**Lrig1 (Leucine-rich repeats and immunoglobulin-like domains protein 1), Mus musculus [P70193]**

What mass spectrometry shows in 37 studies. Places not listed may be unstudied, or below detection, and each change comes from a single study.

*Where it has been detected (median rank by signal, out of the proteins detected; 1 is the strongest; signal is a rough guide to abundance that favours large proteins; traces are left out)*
- saliva [rank 1700 of 2700 (1 study)]
- ML-1 cells [rank 2800 of 7000 (1 study)]
- neural stem cells [rank 2100 of 4000 (1 study)]
- fetal liver HSPCs [rank 2100 of 3800 (1 study)]
- induced regulatory T cells [rank 2200 of 3800 (1 study)]
- quadriceps muscle [rank 2600 of 4000 (1 study)]
- nucleus pulposus [rank 2800 of 4300 (1 study)]
- hippocampal neurons [rank 4400 of 8000 (1 study)]
- spinal cord neural stem cells [rank 3600 of 5400 (1 study)]
- LLC cells [rank 3700 of 5500 (1 study)]
- somites [rank 4600 of 7800 (1 study)]
- thalamus [rank 5000 of 8800 (1 study)]
- cerebellum [rank 4400 of 7000 (2 studies, 4100 to 4800)]
- spinal cord [rank 4500 of 6900 (1 study)]
- anterior presomitic mesoderm [rank 4800 of 7800 (1 study)]
- spinal cord stem cell cultures [rank 4900 of 7700 (1 study)]
- brain [rank 5200 of 8300 (5 studies, 4100 to 5500)]
- podocytes [rank 5100 of 7400 (1 study)]
- cerebral cortex [rank 5600 of 8600 (1 study)]
- striatum [rank 5800 of 8800 (1 study)]

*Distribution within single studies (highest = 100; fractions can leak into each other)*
- fractions of 4T1 cells: motile vesicles 100, small extracellular vesicles 55, blebbisomes 31, 2800 g pellet 30, down to large extracellular vesicles 27

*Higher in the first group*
- Compound 27 Elovl1 inhibitor (7 days) vs vehicle, in membrane fraction of bone marrow cells from INR leukemic mice co-cultured with bone marrow endothelial cells: 1.8× (n=3)
- CD3/CD28 stimulation for 48 h vs not stimulated, Foxk1 knockout, in CD8+ T cells from wild-type mice: quantified only in KO 48 h (n=4)
- 6-AN/Cys@ZIF-8 (24 h) vs untreated, in mouse Hepa1-6 hepatoma cells: 1.7× (n=4)
- wild-type Citrobacter rodentium infection vs uninfected, in intestinal epithelial cells isolated from the colon of mice: 1.4× (n=2)
- GCN2iB vs DMSO, in normal arginine medium, in mouse MBEC4 brain microvascular endothelial cells: 1.5× (n=3)

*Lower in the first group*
- C. rodentium-attached vs non-attached cells, wild-type infection at 6 dpi, in EpCAM+ colonic epithelial cells sorted from distal colon of C57BL/6 mice: 3.1× (n=3)
- C. rodentium-attached vs non-attached cells, CRM12 infection at 6 dpi, in EpCAM+ colonic epithelial cells sorted from distal colon of C57BL/6 mice: 1.9× (n=3)
- day 3 vs day 0 of reprogramming, CYLD-deficient, in mouse embryonic fibroblasts and early iPSC colonies during reprogramming with Yamanaka factors: 2.4× (n=3)
- differentiated enterocyte-like state (Wnt inhibition with IWP-2) vs crypt-like state (Wnt stimulation with CHIR99021), in mini-gut organoids grown from mouse Lgr5+ intestinal stem cells in Matrigel: quantified only in crypt-like (n=3)
- differentiated (Wnt inhibition, IWP-2) vs crypt-like (Wnt stimulation, CHIR99021), in mini-gut organoids grown in Matrigel from mouse Lgr5+ intestinal stem cells: quantified only in Crypt-like (n=3)
- low arginine vs normal arginine medium, both with GCN2iB, in mouse MBEC4 brain microvascular endothelial cells: 1.8× (n=3)
- proximal tubule megalin deletion vs Cre-negative control, before cardiac arrest and CPR, in 24 h urine collections from adult LRP2(fl/fl);apoE-Cre mice: 2.8× (n=2)

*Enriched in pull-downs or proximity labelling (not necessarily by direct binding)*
- light irradiation (50 mA) vs no light, in biotin-labeled proteins enriched from mouse cerebellum after in vivo photo-proximity labeling with GRID2 nanobody Nb381-DBF and labeling reagent 3 (Hyd-PEG4-dBt): quantified only in light 50 mA (n=2)
- LysoTag lysosome IP vs mock IP, in anti-HA pull-downs from homozygous VPS35 D620N knock-in mouse embryonic fibroblasts: 5.4× (n=6)

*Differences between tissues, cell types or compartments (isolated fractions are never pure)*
- MoVes vs small EVs, in extracellular vesicles from mouse 4T1 breast cancer cells: 1.9× higher (n=3)
- MoVes vs large EVs, in extracellular vesicles from mouse 4T1 breast cancer cells: 3× higher (n=3)

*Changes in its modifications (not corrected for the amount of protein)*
- S1066 and/or S1067 phosphorylation (P70193): 72 h of epiblast-like cell induction vs untreated, in mouse embryonic stem cells (E14TG2a) differentiated towards epiblast-like cells: quantified only in 0 min (n=4)
- S1067 phosphorylation (P70193): dexamethasone vs untreated, both insulin-stimulated, in mouse 3T3-L1 adipocytes differentiated in culture: 2.2× lower (n=4)
- S1067 phosphorylation (P70193): TNF vs untreated, both insulin-stimulated, in mouse 3T3-L1 adipocytes differentiated in culture: 2.5× lower (n=4)
- S957 phosphorylation (P70193): dexamethasone vs untreated, both insulin-stimulated, in mouse 3T3-L1 adipocytes differentiated in culture: 1.5× lower (n=4)
- S957 phosphorylation (P70193): TNF vs untreated, both insulin-stimulated, in mouse 3T3-L1 adipocytes differentiated in culture: 2.9× lower (n=4)